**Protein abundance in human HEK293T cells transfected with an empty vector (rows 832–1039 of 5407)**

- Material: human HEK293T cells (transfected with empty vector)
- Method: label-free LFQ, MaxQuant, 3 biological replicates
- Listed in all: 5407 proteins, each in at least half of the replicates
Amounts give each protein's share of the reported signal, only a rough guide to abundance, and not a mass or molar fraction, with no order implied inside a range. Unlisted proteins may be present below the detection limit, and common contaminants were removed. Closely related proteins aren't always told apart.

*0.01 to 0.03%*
- ABCD3
- ACACA
- ACIN1
- ADAR
- AK4
- ALDH1B1
- ALDOC
- ANAPC1
- ANXA6
- ANXA7
- AP1M1
- APMAP
- ARF4
- ARPC2
- ATOX1
- ATP11C
- ATP5F1EP2/ATP5F1E
- ATP5MF
- ATP5MG
- ATXN10
- BLMH
- BOLA2
- BOP1
- BZW1
- CAPZB
- CCDC124
- CD99
- CENPQ
- CHCHD3
- CIRBP
- CISD2
- CKAP5
- CLTB
- COPB2
- CPNE3
- CPOX
- CRKL
- CRYZ
- CUL4B
- DARS2
- DBNL
- DCTN1
- DCTN2
- DDB1
- DDOST
- DDX19A
- DNAJA3
- DNAJC7
- DNAJC8
- DYNC1I2
- DYNC2H1
- EBNA1BP2
- EDF1
- EEF1E1
- EFTUD2
- EIF1
- EIF3M
- ERP29
- ERP44
- EXOSC5
- FAM98A
- FARSA
- FLNB
- FUBP3
- GAR1
- GATAD2A
- GATD3
- GGH
- GLOD4
- GLRX3
- GNA11
- GNL2
- GPX1
- GSTM3
- HCFC1
- HDGFL2
- HEBP2
- HMGA1
- HMGN5
- HNRNPUL1
- HSPA4L
- IDE
- IDH3A
- IFT25
- IQGAP1
- ITGA1
- JPT2
- KIF3B
- KPNA3
- KTN1
- LAMP2
- LMAN1
- LMAN2
- LSM3
- LSM8
- LYAR
- LYPLA1
- MACROH2A2
- MAP2K1
- MAPK1
- MPST
- MT-CO2
- MT1X/MT2A/MT1G/…
- MTAP
- MYO1C
- NAA50
- NANS
- NDUFA8
- NDUFS3
- NOLC1
- NSFL1C
- NTPCR
- PAFAH1B2
- PDCD4
- PFKL
- PGLS
- PHPT1
- PITPNB
- PNN
- POLDIP3
- PPAT
- PPIL1
- PPM1G
- PPP1CB
- PPP5C
- PSMD4
- PSMD8
- PSMF1
- RAE1
- RANGAP1
- RAVER1
- RBM17
- RBX1
- RDX
- RFX1
- RNASEH2B
- RNPS1
- RO60
- RPA1
- RPL38
- RTN1
- RTRAF
- SAMM50
- SAP18
- SAR1A
- SARS1
- SCAMP3
- SCARB2
- SEC23A
- SEC61A1
- SF3A2
- SF3A3
- SF3B6
- SGTA
- SLC25A1
- SLC25A13
- SMU1
- SNRNP200
- SNRNP40
- SNX2
- SNX5
- SPTAN1
- SPTBN1
- SRRM1
- SRSF11
- SRSF5
- SSR4
- STT3A
- SUCLG1
- TAF15
- TBL3
- TECR
- THRAP3
- TIAL1
- TIMM8A
- TIPRL
- TMED10
- TMEM109
- TMOD3
- TMX1
- TOMM70
- TP53
- TPD52L2
- TPR
- TRIR
- TTC1
- TTF2
- TUBA1C
- UBE2K
- UBQLN2
- UCHL3
- UFM1
- UMPS
- UPF1
- USP14
- USP7
- VARS1
- VAT1
- VPS29
- VPS33A
- VTA1
- WDR1
- WDR12
- XPO5
- XPOT
- YTHDF2
- ZNF638
- ZRANB2